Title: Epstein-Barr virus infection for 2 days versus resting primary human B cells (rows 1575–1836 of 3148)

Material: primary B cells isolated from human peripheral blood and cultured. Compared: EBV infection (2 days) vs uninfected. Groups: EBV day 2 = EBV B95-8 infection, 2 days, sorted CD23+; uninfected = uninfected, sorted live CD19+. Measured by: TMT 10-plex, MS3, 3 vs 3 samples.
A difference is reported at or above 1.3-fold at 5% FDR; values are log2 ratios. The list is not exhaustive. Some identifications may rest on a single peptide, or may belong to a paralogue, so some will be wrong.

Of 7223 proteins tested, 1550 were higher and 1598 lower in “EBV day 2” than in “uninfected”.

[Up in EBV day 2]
gene_name,protein_id,protein,log2_fold_change,consistent_replicates,q
EEF2,P13639,Elongation factor 2,+0.8,3/3,0.0005
TAF12,Q16514,Transcription initiation factor TFIID subunit 12,+0.8,3/3,0.01
LATS1,O95835,Serine/threonine-protein kinase LATS1,+0.8,2/2,0.02
BRAT1,Q6PJG6,Integrator complex assembly factor BRAT1,+0.8,2/2,0.02
DIS3L2,Q8IYB7,DIS3-like exonuclease 2,+0.8,3/3,0.002
PTRH1,Q86Y79,Peptidyl-tRNA hydrolase,+0.8,3/3,0.01
BLZF1,Q9H2G9,Golgin-45,+0.8,2/2,0.04
TUT1,Q9H6E5,Speckle targeted PIP5K1A-regulated poly(A) polymerase,+0.8,3/3,0.001
CHML,P26374,Rab proteins geranylgeranyltransferase component A 2,+0.8,3/3,0.002
ATPAF1,Q5TC12,ATP synthase mitochondrial F1 complex assembly factor 1,+0.8,3/3,0.03
VMA12,Q8N511,Vacuolar ATPase assembly protein VMA12,+0.8,3/3,0.01
TXN,P10599,Thioredoxin,+0.7,3/3,0.0009
BCORL1,Q5H9F3,BCL-6 corepressor-like protein 1,+0.7,2/2,0.04
MOXD1,Q6UVY6,DBH-like monooxygenase protein 1,+0.7,3/3,0.03
DDX52,Q9Y2R4,Probable ATP-dependent RNA helicase DDX52,+0.7,3/3,0.001
SINHCAF,Q9NP50,SIN3-HDAC complex-associated factor,+0.7,3/3,0.004
PISD,Q9UG56,"Phosphatidylserine decarboxylase proenzyme, mitochondrial",+0.7,2/2,0.04
DNAJC7,Q99615,DnaJ homolog subfamily C member 7,+0.7,3/3,0.0007
PPFIBP1,Q86W92,Liprin-beta-1,+0.7,3/3,0.003
ESCO2,Q56NI9,N-acetyltransferase ESCO2,+0.7,3/3,0.04
TEX30,Q5JUR7,Testis-expressed protein 30,+0.7,2/2,0.02
MELK,Q14680,Maternal embryonic leucine zipper kinase,+0.7,3/3,0.02
CMBL,Q96DG6,Carboxymethylenebutenolidase homolog,+0.7,3/3,0.01
IMPDH2,P12268,Inosine-5'-monophosphate dehydrogenase 2,+0.7,3/3,0.0007
BTF3,P20290,Transcription factor BTF3,+0.7,3/3,0.0007
STX11,O75558,Syntaxin-11,+0.7,3/3,0.02
SNAPC4,Q5SXM2,snRNA-activating protein complex subunit 4,+0.7,3/3,0.003
CLEC2D,Q9UHP7,C-type lectin domain family 2 member D,+0.7,3/3,0.03
ATXN2L,Q8WWM7,Ataxin-2-like protein,+0.7,3/3,0.0008
SMC2,O95347,Structural maintenance of chromosomes protein 2,+0.7,3/3,0.0009
MAFG,O15525,Transcription factor MafG,+0.7,2/2,0.01
RPL17,P18621,Large ribosomal subunit protein uL22,+0.7,3/3,0.002
PTTG1,O95997,Securin,+0.7,3/3,0.03
UAP1,Q16222,UDP-N-acetylhexosamine pyrophosphorylase,+0.7,3/3,0.02
PLEKHA3,Q9HB20,Pleckstrin homology domain-containing family A member 3,+0.7,3/3,0.007
CMC1,Q7Z7K0,COX assembly mitochondrial protein homolog,+0.7,3/3,0.004
DNAJB6,O75190,DnaJ homolog subfamily B member 6,+0.7,3/3,0.001
NUDT1,P36639,Oxidized purine nucleoside triphosphate hydrolase,+0.7,3/3,0.006
NOC4L,Q9BVI4,Nucleolar complex protein 4 homolog,+0.7,3/3,0.002
POLR1B,Q9H9Y6,DNA-directed RNA polymerase I subunit RPA2,+0.7,3/3,0.001
WDR77,Q9BQA1,Methylosome protein WDR77,+0.7,3/3,0.007
ZNF814,B7Z6K7,Zinc finger protein 814,+0.7,2/2,0.04
ECT2,Q9H8V3,Protein ECT2,+0.7,2/2,0.04
MCM8,Q9UJA3,DNA helicase MCM8,+0.7,3/3,0.007
GIMAP5,Q96F15,GTPase IMAP family member 5,+0.7,3/3,0.04
UBL5,Q9BZL1,Ubiquitin-like protein 5,+0.7,3/3,0.002
PRR3,P79522,Proline-rich protein 3,+0.7,3/3,0.003
ARHGAP42,A6NI28,Rho GTPase-activating protein 42,+0.7,2/2,0.05
HDLBP,Q00341,Vigilin,+0.7,3/3,0.002
RRS1,Q15050,Ribosome biogenesis regulatory protein homolog,+0.7,3/3,0.0007
PAG1,Q9NWQ8,Phosphoprotein associated with glycosphingolipid-enriched microdomains 1,+0.7,3/3,0.003
RBM28,Q9NW13,RNA-binding protein 28,+0.7,3/3,0.0007
CAMKK2,Q96RR4,Calcium/calmodulin-dependent protein kinase kinase 2,+0.7,3/3,0.003
BMS1,Q14692,Ribosome biogenesis protein BMS1 homolog,+0.7,3/3,0.0009
HSPD1,P10809,"60 kDa heat shock protein, mitochondrial",+0.7,3/3,0.001
DDX31,Q9H8H2,ATP-dependent DNA helicase DDX31,+0.7,3/3,0.0009
RCN1,Q15293,Reticulocalbin-1,+0.7,3/3,0.002
GAN,Q9H2C0,Gigaxonin,+0.7,3/3,0.002
RPL19,P84098,Large ribosomal subunit protein eL19,+0.7,3/3,0.002
MINPP1,Q9UNW1,Multiple inositol polyphosphate phosphatase 1,+0.7,3/3,0.007
EEF1G,P26641,Elongation factor 1-gamma,+0.7,3/3,0.002
HSD17B7,P56937,3-keto-steroid reductase/17-beta-hydroxysteroid dehydrogenase 7,+0.7,3/3,0.003
WBP4,O75554,WW domain-binding protein 4,+0.7,3/3,0.02
PDIA5,Q14554,Protein disulfide-isomerase A5,+0.7,3/3,0.003
TOMM34,Q15785,Mitochondrial import receptor subunit TOM34,+0.7,3/3,0.001
SGTA,O43765,Small glutamine-rich tetratricopeptide repeat-containing protein alpha,+0.7,3/3,0.0008
BAG2,O95816,BAG family molecular chaperone regulator 2,+0.7,3/3,0.01
PI4K2B,Q8TCG2,Phosphatidylinositol 4-kinase type 2-beta,+0.7,3/3,0.03
CDKN2AIPNL,Q96HQ2,CDKN2AIP N-terminal-like protein,+0.7,3/3,0.03
WDR75,Q8IWA0,WD repeat-containing protein 75,+0.7,3/3,0.003
SERP1,Q9Y6X1,Stress-associated endoplasmic reticulum protein 1,+0.7,2/2,0.005
NLN,Q9BYT8,"Neurolysin, mitochondrial",+0.7,3/3,0.0009
GPHN,Q9NQX3,Gephyrin,+0.7,3/3,0.003
GID4,Q8IVV7,Glucose-induced degradation protein 4 homolog,+0.7,2/2,0.02
RUNDC1,Q96C34,RUN domain-containing protein 1,+0.7,2/2,0.03
HAX1,O00165,HCLS1-associated protein X-1,+0.7,3/3,0.004
PTMA,P06454,Prothymosin alpha,+0.7,3/3,0.03
TMEM259,Q4ZIN3,Membralin,+0.7,3/3,0.02
RPAP2,Q8IXW5,Putative RNA polymerase II subunit B1 CTD phosphatase RPAP2,+0.7,3/3,0.002
PRMT1,Q99873,Protein arginine N-methyltransferase 1,+0.7,3/3,0.001
TMEM165,Q9HC07,Putative divalent cation/proton antiporter TMEM165,+0.7,3/3,0.007
DDX54,Q8TDD1,ATP-dependent RNA helicase DDX54,+0.7,3/3,0.001
CHAF1B,Q13112,Chromatin assembly factor 1 subunit B,+0.7,3/3,0.009
RRM2,P31350,Ribonucleoside-diphosphate reductase subunit M2,+0.7,3/3,0.01
AGPS,O00116,"Alkyldihydroxyacetonephosphate synthase, peroxisomal",+0.7,3/3,0.0009
ZNF330,Q9Y3S2,Zinc finger protein 330,+0.7,3/3,0.001
PER1,O15534,Period circadian protein homolog 1,+0.7,2/2,0.05
COLGALT1,Q8NBJ5,Procollagen galactosyltransferase 1,+0.7,3/3,0.001
CARD6,Q9BX69,Caspase recruitment domain-containing protein 6,+0.7,3/3,0.02
STK17B,O94768,Serine/threonine-protein kinase 17B,+0.7,3/3,0.001
REV3L,O60673,DNA polymerase zeta catalytic subunit,+0.7,2/2,0.03
RPL9,P32969,Large ribosomal subunit protein uL6,+0.7,3/3,0.002
CRCP,O75575,DNA-directed RNA polymerase III subunit RPC9,+0.7,3/3,0.004
REC8,O95072,Meiotic recombination protein REC8 homolog,+0.7,3/3,0.03
ZNF296,Q8WUU4,Zinc finger protein 296,+0.7,3/3,0.003
PTRH2,Q9Y3E5,"Peptidyl-tRNA hydrolase 2, mitochondrial",+0.7,3/3,0.01
UTP20,O75691,Small subunit processome component 20 homolog,+0.7,3/3,0.002
POLR3E,Q9NVU0,DNA-directed RNA polymerase III subunit RPC5,+0.7,3/3,0.0007
RB1,P06400,Retinoblastoma-associated protein,+0.7,3/3,0.0006
RPP25L,Q8N5L8,Ribonuclease P protein subunit p25-like protein,+0.7,3/3,0.005
POLD2,P49005,DNA polymerase delta subunit 2,+0.7,3/3,0.004
GALNT10,Q86SR1,Polypeptide N-acetylgalactosaminyltransferase 10,+0.7,2/2,0.05
FSAF1,Q8NDD1,40S small subunit processome assembly factor 1,+0.7,3/3,0.003
ARSB,P15848,Arylsulfatase B,+0.7,3/3,0.02
FAM98A,Q8NCA5,Protein FAM98A,+0.7,3/3,0.001
CDC42,P60953,Cell division control protein 42 homolog,+0.7,3/3,0.03
SDF4,Q9BRK5,45 kDa calcium-binding protein,+0.7,3/3,0.007
FOCAD,Q5VW36,Focadhesin,+0.7,3/3,0.005
IARS1,P41252,"Isoleucine--tRNA ligase, cytoplasmic",+0.7,3/3,0.001
GPANK1,O95872,G patch domain and ankyrin repeat-containing protein 1,+0.7,3/3,0.01
TOMM5,Q8N4H5,Mitochondrial import receptor subunit TOM5 homolog,+0.7,3/3,0.002
IRF4,Q15306,Interferon regulatory factor 4,+0.7,3/3,0.02
EIF2S3,P41091,Eukaryotic translation initiation factor 2 subunit 3,+0.7,3/3,0.001
SENP6,Q9GZR1,Sentrin-specific protease 6,+0.7,3/3,0.003
DDX28,Q9NUL7,Probable ATP-dependent RNA helicase DDX28,+0.7,3/3,0.002
SRRM2,Q9UQ35,Serine/arginine repetitive matrix protein 2,+0.7,3/3,0.0006
BZW1,Q7L1Q6,eIF5-mimic protein 2,+0.7,3/3,0.0007
TTF1,Q15361,Transcription termination factor 1,+0.7,3/3,0.004
WWP2,O00308,NEDD4-like E3 ubiquitin-protein ligase WWP2,+0.7,3/3,0.002
EMC10,Q5UCC4,ER membrane protein complex subunit 10,+0.7,3/3,0.04
SUCO,Q9UBS9,SUN domain-containing ossification factor,+0.7,3/3,0.03
C6orf47,O95873,Uncharacterized protein C6orf47,+0.7,3/3,0.02
NGDN,Q8NEJ9,Neuroguidin,+0.7,3/3,0.02
AATF,Q9NY61,Protein AATF,+0.7,3/3,0.002
DLGAP5,Q15398,Disks large-associated protein 5,+0.7,3/3,0.05
SREBF2,Q12772,Sterol regulatory element-binding protein 2,+0.7,3/3,0.004
CEP97,Q8IW35,Centrosomal protein of 97 kDa,+0.7,3/3,0.002
NECAP1,Q8NC96,Adaptin ear-binding coat-associated protein 1,+0.7,3/3,0.002
PLEKHB2,Q96CS7,Pleckstrin homology domain-containing family B member 2,+0.7,2/2,0.04
TIMM50,Q3ZCQ8,Mitochondrial import inner membrane translocase subunit TIM50,+0.7,3/3,0.001
RAD18,Q9NS91,E3 ubiquitin-protein ligase RAD18,+0.7,3/3,0.003

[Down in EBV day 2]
gene_name,protein_id,name,log2_fold_change,consistent_replicates,q
ARPC5,O15511,Actin-related protein 2/3 complex subunit 5,-0.6,3/3,0.006
ACSS2,Q9NR19,"Acetyl-coenzyme A synthetase, cytoplasmic",-0.6,2/2,0.04
RAPGEF1,Q13905,Rap guanine nucleotide exchange factor 1,-0.6,3/3,0.001
ACYP1,P07311,Acylphosphatase-1,-0.6,3/3,0.004
SP140,Q13342,Nuclear body protein SP140,-0.6,3/3,0.0008
SERPINB1,P30740,Leukocyte elastase inhibitor,-0.6,3/3,0.001
CYB5A,P00167,Cytochrome b5,-0.6,3/3,0.007
CYB5R3,P00387,NADH-cytochrome b5 reductase 3,-0.6,2/2,0.01
PPOX,P50336,Protoporphyrinogen oxidase,-0.6,3/3,0.002
PRKAR1A,P10644,cAMP-dependent protein kinase type I-alpha regulatory subunit,-0.6,3/3,0.001
OXCT1,P55809,"Succinyl-CoA:3-ketoacid coenzyme A transferase 1, mitochondrial",-0.6,3/3,0.001
AMDHD2,Q9Y303,N-acetylglucosamine-6-phosphate deacetylase,-0.6,3/3,0.005
MIS12,Q9H081,Protein MIS12 homolog,-0.6,3/3,0.003
CCDC90B,Q9GZT6,"Coiled-coil domain-containing protein 90B, mitochondrial",-0.6,2/2,0.01
GGH,Q92820,Gamma-glutamyl hydrolase,-0.6,3/3,0.03
ZBTB24,O43167,Zinc finger and BTB domain-containing protein 24,-0.6,3/3,0.001
ECHDC1,Q9NTX5,Ethylmalonyl-CoA decarboxylase,-0.6,3/3,0.0008
CHEK2,O96017,Serine/threonine-protein kinase Chk2,-0.6,3/3,0.002
CORO1A,P31146,Coronin-1A,-0.6,3/3,0.004
MAP3K3,Q99759,Mitogen-activated protein kinase kinase kinase 3,-0.6,3/3,0.002
PDS5B,Q9NTI5,Sister chromatid cohesion protein PDS5 homolog B,-0.6,3/3,0.0009
CNNM3,Q8NE01,Metal transporter CNNM3,-0.6,3/3,0.006
GALK1,P51570,Galactokinase,-0.6,3/3,0.01
CTPS2,Q9NRF8,CTP synthase 2,-0.6,3/3,0.002
ARHGAP31,Q2M1Z3,Rho GTPase-activating protein 31,-0.6,3/3,0.02
CLIP2,Q9UDT6,CAP-Gly domain-containing linker protein 2,-0.6,3/3,0.001
SYNE3,Q6ZMZ3,Nesprin-3,-0.6,3/3,0.0009
BLOC1S5,Q8TDH9,Biogenesis of lysosome-related organelles complex 1 subunit 5,-0.6,3/3,0.003
MAPK3,P27361,Mitogen-activated protein kinase 3,-0.6,3/3,0.004
HPS3,Q969F9,BLOC-2 complex member HPS3,-0.6,3/3,0.003
POU2AF1,Q16633,POU domain class 2-associating factor 1,-0.6,3/3,0.01
SLC2A5,P22732,"Solute carrier family 2, facilitated glucose transporter member 5",-0.6,3/3,0.04
OXSM,Q9NWU1,"3-oxoacyl-[acyl-carrier-protein] synthase, mitochondrial",-0.6,3/3,0.005
NIBAN1,Q9BZQ8,Protein Niban 1,-0.6,3/3,0.002
ADAM17,P78536,Disintegrin and metalloproteinase domain-containing protein 17,-0.6,3/3,0.003
ABHD17A,Q96GS6,Alpha/beta hydrolase domain-containing protein 17A,-0.6,3/3,0.002
ACTB,P60709,"Actin, cytoplasmic 1",-0.6,3/3,0.001
ARID5B,Q14865,AT-rich interactive domain-containing protein 5B,-0.6,3/3,0.002
EHD3,Q9NZN3,EH domain-containing protein 3,-0.6,3/3,0.005
ERMP1,Q7Z2K6,Endoplasmic reticulum metallopeptidase 1,-0.6,3/3,0.03
DNAJC9,Q8WXX5,DnaJ homolog subfamily C member 9,-0.6,3/3,0.002
DNPEP,Q9ULA0,Aspartyl aminopeptidase,-0.6,3/3,0.002
HADH,Q16836,"Hydroxyacyl-coenzyme A dehydrogenase, mitochondrial",-0.6,3/3,0.002
POGLUT1,Q8NBL1,Protein O-glucosyltransferase 1,-0.6,3/3,0.003
CARD8,Q9Y2G2,Caspase recruitment domain-containing protein 8,-0.6,3/3,0.005
TUBA4A,P68366,Tubulin alpha-4A chain,-0.6,3/3,0.01
PHLPP1,O60346,PH domain leucine-rich repeat-containing protein phosphatase 1,-0.6,2/2,0.02
RRAGD,Q9NQL2,Ras-related GTP-binding protein D,-0.6,3/3,0.02
ACTR3,P61158,Actin-related protein 3,-0.6,3/3,0.002
RHOT1,Q8IXI2,Mitochondrial Rho GTPase 1,-0.6,3/3,0.002
IDH3G,P51553,"Isocitrate dehydrogenase [NAD] subunit gamma, mitochondrial",-0.6,3/3,0.002
RRAGC,Q9HB90,Ras-related GTP-binding protein C,-0.6,3/3,0.008
GIT2,Q14161,ARF GTPase-activating protein GIT2,-0.6,3/3,0.001
NDUFB8,O95169,"NADH dehydrogenase [ubiquinone] 1 beta subcomplex subunit 8, mitochondrial",-0.6,3/3,0.002
CLN5,O75503,Bis(monoacylglycero)phosphate synthase CLN5,-0.6,3/3,0.03
MMAA,Q8IVH4,"Methylmalonic aciduria type A protein, mitochondrial",-0.6,3/3,0.002
SIRT5,Q9NXA8,"NAD-dependent protein deacylase sirtuin-5, mitochondrial",-0.6,3/3,0.001
SEC11A,P67812,Signal peptidase complex catalytic subunit SEC11A,-0.6,3/3,0.003
ACTR2,P61160,Actin-related protein 2,-0.6,3/3,0.002
HMGB2,P26583,High mobility group protein B2,-0.6,3/3,0.03
ATP5PF,P18859,"ATP synthase peripheral stalk subunit F6, mitochondrial",-0.6,2/2,0.01
RAB4B,P61018,Ras-related protein Rab-4B,-0.6,3/3,0.002
LMF2,Q9BU23,Lipase maturation factor 2,-0.6,3/3,0.007
DTX2,Q86UW9,Probable E3 ubiquitin-protein ligase DTX2,-0.6,3/3,0.004
IQGAP1,P46940,Ras GTPase-activating-like protein IQGAP1,-0.6,3/3,0.002
FGD2,Q7Z6J4,"FYVE, RhoGEF and PH domain-containing protein 2",-0.6,3/3,0.001
MTCH1,Q9NZJ7,Mitochondrial carrier homolog 1,-0.6,2/2,0.03
UBLCP1,Q8WVY7,Ubiquitin-like domain-containing CTD phosphatase 1,-0.6,3/3,0.0009
CFAP418,Q96NL8,Cilia- and flagella-associated protein 418,-0.6,3/3,0.005
PRCP,P42785,Lysosomal Pro-X carboxypeptidase,-0.6,3/3,0.003
PRKAR2A,P13861,cAMP-dependent protein kinase type II-alpha regulatory subunit,-0.6,3/3,0.004
PSMD5,Q16401,26S proteasome non-ATPase regulatory subunit 5,-0.6,3/3,0.002
UQCRC1,P31930,"Cytochrome b-c1 complex subunit 1, mitochondrial",-0.6,3/3,0.001
AKR1B1,P15121,Aldo-keto reductase family 1 member B1,-0.6,3/3,0.002
PRPSAP1,Q14558,Phosphoribosyl pyrophosphate synthase-associated protein 1,-0.6,3/3,0.001
FBXL8,Q96CD0,F-box/LRR-repeat protein 8,-0.6,3/3,0.04
ALDH1A2,O94788,Retinal dehydrogenase 2,-0.6,3/3,0.01
SLC9A7,Q96T83,Sodium/hydrogen exchanger 7,-0.6,3/3,0.006
MAN1B1,Q9UKM7,"Endoplasmic reticulum mannosyl-oligosaccharide 1,2-alpha-mannosidase",-0.6,3/3,0.004
DEF6,Q9H4E7,Differentially expressed in FDCP 6 homolog,-0.6,3/3,0.002
CNTRL,Q7Z7A1,Centriolin,-0.6,3/3,0.002
EMSY,Q7Z589,BRCA2-interacting transcriptional repressor EMSY,-0.6,3/3,0.001
DYNLT3,P51808,Dynein light chain Tctex-type 3,-0.6,3/3,0.01
TRIM4,Q9C037,E3 ubiquitin-protein ligase TRIM4,-0.6,3/3,0.007
USP24,Q9UPU5,Ubiquitin carboxyl-terminal hydrolase 24,-0.6,3/3,0.002
NAGK,Q9UJ70,N-acetyl-D-glucosamine kinase,-0.6,3/3,0.001
PXK,Q7Z7A4,PX domain-containing protein kinase-like protein,-0.6,3/3,0.002
LSM4,Q9Y4Z0,U6 snRNA-associated Sm-like protein LSm4,-0.6,3/3,0.001
RPS6KA4,O75676,Ribosomal protein S6 kinase alpha-4,-0.6,3/3,0.007
WASF2,Q9Y6W5,Actin-binding protein WASF2,-0.6,3/3,0.001
DLST,P36957,"Dihydrolipoyllysine-residue succinyltransferase component of 2-oxoglutarate dehydrogenase complex, mitochondrial",-0.6,3/3,0.002
HACD3,Q9P035,Very-long-chain (3R)-3-hydroxyacyl-CoA dehydratase 3,-0.6,3/3,0.003
GMEB1,Q9Y692,Glucocorticoid modulatory element-binding protein 1,-0.6,3/3,0.01
PLXNC1,O60486,Plexin-C1,-0.6,3/3,0.002
LILRB1,Q8NHL6,Leukocyte immunoglobulin-like receptor subfamily B member 1,-0.6,3/3,0.002
ARHGAP24,Q8N264,Rho GTPase-activating protein 24,-0.6,3/3,0.003
ALDH16A1,Q8IZ83,Aldehyde dehydrogenase family 16 member A1,-0.6,3/3,0.01
NHEJ1,Q9H9Q4,Non-homologous end-joining factor 1,-0.6,2/2,0.03
AGA,P20933,N(4)-(beta-N-acetylglucosaminyl)-L-asparaginase,-0.6,3/3,0.002
FCHO2,Q0JRZ9,F-BAR domain only protein 2,-0.6,2/2,0.05
CYFIP1,Q7L576,Cytoplasmic FMR1-interacting protein 1,-0.6,3/3,0.001
GNA12,Q03113,Guanine nucleotide-binding protein subunit alpha-12,-0.6,3/3,0.005
GSN,P06396,Gelsolin,-0.6,3/3,0.007
GRAMD4,Q6IC98,GRAM domain-containing protein 4,-0.6,3/3,0.002
CEP250,Q9BV73,Centrosome-associated protein CEP250,-0.6,3/3,0.001
KCTD18,Q6PI47,BTB/POZ domain-containing protein KCTD18,-0.6,3/3,0.003
UBA7,P41226,Ubiquitin-like modifier-activating enzyme 7,-0.6,3/3,0.001
ATRX,P46100,Transcriptional regulator ATRX,-0.6,3/3,0.0009
RAB43,Q86YS6,Ras-related protein Rab-43,-0.6,3/3,0.02
FLNC,Q14315,Filamin-C,-0.6,3/3,0.001
GLTP,Q9NZD2,Glycolipid transfer protein,-0.6,3/3,0.003
RMC1,Q96DM3,Regulator of MON1-CCZ1 complex,-0.6,2/2,0.02
MOB2,Q70IA6,MOB kinase activator 2,-0.6,3/3,0.003
LETMD1,Q6P1Q0,LETM1 domain-containing protein 1,-0.6,2/2,0.02
KRIT1,O00522,Krev interaction trapped protein 1,-0.6,3/3,0.002
GANAB,Q14697,Neutral alpha-glucosidase AB,-0.6,3/3,0.001
EBF1,Q9UH73,Transcription factor COE1,-0.6,3/3,0.008
NISCH,Q9Y2I1,Nischarin,-0.6,3/3,0.005
TREX1,Q9NSU2,Three-prime repair exonuclease 1,-0.6,3/3,0.006
ANKRD10,Q9NXR5,Ankyrin repeat domain-containing protein 10,-0.6,3/3,0.01
EFR3A,Q14156,Protein EFR3 homolog A,-0.6,3/3,0.001
PYGB,P11216,"Glycogen phosphorylase, brain form",-0.6,3/3,0.002
ASAH1,Q13510,Acid ceramidase,-0.6,3/3,0.003
CAPZB,P47756,F-actin-capping protein subunit beta,-0.6,3/3,0.0009
CUTC,Q9NTM9,Copper homeostasis protein cutC homolog,-0.6,3/3,0.01
ZFYVE19,Q96K21,Abscission/NoCut checkpoint regulator,-0.6,3/3,0.01
MAP2K1,Q02750,Dual specificity mitogen-activated protein kinase kinase 1,-0.6,3/3,0.006
CNPY4,Q8N129,Protein canopy homolog 4,-0.6,3/3,0.008
CENPC,Q03188,Centromere protein C,-0.6,3/3,0.001
LIMD1,Q9UGP4,LIM domain-containing protein 1,-0.6,3/3,0.01
AKT1,P31749,RAC-alpha serine/threonine-protein kinase,-0.6,3/3,0.004